Title: Tmprss13 (Transmembrane protease serine 13), Mus musculus

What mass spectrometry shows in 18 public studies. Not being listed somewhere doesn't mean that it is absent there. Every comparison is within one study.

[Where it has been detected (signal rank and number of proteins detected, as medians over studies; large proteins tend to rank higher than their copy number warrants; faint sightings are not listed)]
* ovary [no. 99 of 7900 (1 study)]
* bone marrow-derived dendritic cells [no. 66 of 2600 (1 study)]
* bone marrow-derived dendritic cells (Mus musculus with Murine coronavirus) [no. 130 of 2600 (1 study)]
* saliva [no. 210 of 2700 (1 study)]
* hepatoma cells [no. 1100 of 8600 (1 study)]
* hepatocytes [no. 1500 of 4900 (2 studies, 1100 to 1900)]
* bone marrow-derived macrophages [no. 2100 of 4900 (2 studies, 270 to 4000)]
* spermatogonia [no. 2100 of 4600 (1 study)]
* cytotoxic T cells [no. 4300 of 6800 (2 studies, 4200 to 4500)]

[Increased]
* LPS and IL-4 (24 h) vs naive, in CD19+ B cells sorted from lymph nodes of adult C57BL/6 mice: 1.8× (n=3)
* anti-CD40 (40 h) vs naive, in B cells purified from lymph nodes of adult C57BL/6 mice: 4.4× (n=3)
* anti-IgM + anti-CD40 (40 h) vs naive, in B cells purified from lymph nodes of adult C57BL/6 mice: 2.6× (n=3)
* imiquimod with vehicle gel vs vehicle gel only, in back skin of adult mice: 1.6× (n=6)

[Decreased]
* activated vs naive, in primary B cells from mouse lymph nodes: quantified only in Naive (n=3)
* day 3 vs day 0 of reprogramming, wild-type, in mouse embryonic fibroblasts and early iPSC colonies during reprogramming with Yamanaka factors: 4.7× (n=3)

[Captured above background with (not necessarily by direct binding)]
* LysoTag lysosome IP vs mock IP, wild-type VPS35, in anti-HA pull-downs from immortalized mouse embryonic fibroblasts: 9.1× (n=6)
* SSBP1 antibody vs PABPC1 antibody, in antibody-guided proximity-labeling pull-downs from mouse RAW264.7 macrophage cells: 4.5× (n=3)

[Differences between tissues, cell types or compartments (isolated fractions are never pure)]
* GFP-positive interneurons vs GFP-negative cells, both sham, in Mus musculus: 3.4× higher (n=6)
* nucleus vs whole cell input, in mouse neural stem cells: 2× higher (n=4)